**SERHL2 – Serine hydrolase like 2 in Sus scrofa**

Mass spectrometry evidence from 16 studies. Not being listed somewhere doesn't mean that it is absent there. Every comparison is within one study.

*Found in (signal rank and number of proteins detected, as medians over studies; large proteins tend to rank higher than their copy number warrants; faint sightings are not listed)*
• heart left ventricle [no. 480 of 2400 (2 studies, 390 to 580)]
• heart [no. 580 of 1400 (1 study)]
• longissimus dorsi muscle [no. 1300 of 5100 (1 study)]
• duodenum [no. 1100 of 3500 (1 study)]
• sperm [no. 780 of 1700 (1 study)]
• skeletal muscle [no. 1100 of 3000 (1 study)]
• liver [no. 1600 of 5600 (1 study)]
• jejunum [no. 1300 of 3500 (1 study)]
• heart [no. 1200 of 2400 (1 study)]
• sperm [no. 960 of 1500 (2 studies, 700 to 1200)]
• granulosa cells [no. 1600 of 3100 (1 study)]
• ileum [no. 1700 of 3300 (1 study)]
• kidney [no. 1800 of 3300 (1 study)]
• pancreas [no. 2700 of 6500 (2 studies, 2000 to 3500)]
• stomach pylorus [no. 2100 of 3000 (1 study)]

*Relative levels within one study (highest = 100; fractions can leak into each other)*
• jejunum 100, distal colon 73, proximal colon 51

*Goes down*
• 240 days vs 60 days of age, in backfat of Ningxiang barrow pigs: 1.7× (n=3)
• 360 days vs 60 days of age, in backfat of Ningxiang barrow pigs: 1.7× (n=3)
• 6 months vs 0 months old, large-body Lijiang pigs, in longissimus dorsi muscle of large-body Lijiang pigs: 3.9× (n=3)
• 6 months vs 0 months old, small-body Lijiang pigs, in longissimus dorsi muscle of small-body Lijiang pigs: 5.6× (n=3)
• Duchenne muscular dystrophy model (DMD exon 52 deletion) vs wild type, in skeletal muscle (tibialis cranialis) of 3.5-month-old pigs: 1.9× (n=3)

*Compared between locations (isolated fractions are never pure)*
• jejunum vs proximal colon, in gastrointestinal mucus of adult pig: 2× higher (n=3)